== mpst-6 (MercaptoPyruvate SulfurTransferase homolog), Caenorhabditis elegans [G5ECA0] ==

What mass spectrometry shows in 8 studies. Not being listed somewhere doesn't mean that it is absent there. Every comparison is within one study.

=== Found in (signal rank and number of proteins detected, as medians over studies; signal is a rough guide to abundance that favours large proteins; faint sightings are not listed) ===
• young adult: no. 1600 of 5400 (1 study)
• whole body: no. 2700 of 5100 (2 studies, 2100 to 3400)
• whole animal: no. 2800 of 5500 (2 studies, 2100 to 3600)

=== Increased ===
• 200 µg/mL silica nanoparticles vs water mock control — whole 4-day-old adult Caenorhabditis elegans EG1285 unc-47p::GFP GABAergic reporter worms — 1.6× (n=6)

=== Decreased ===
• mobility class C vs mobility class A — single whole aged Caenorhabditis elegans worms — 1.7× (n=10)
• day 6 vs day 0, wild type — insoluble protein aggregates from Caenorhabditis elegans — 3.7× (n=3)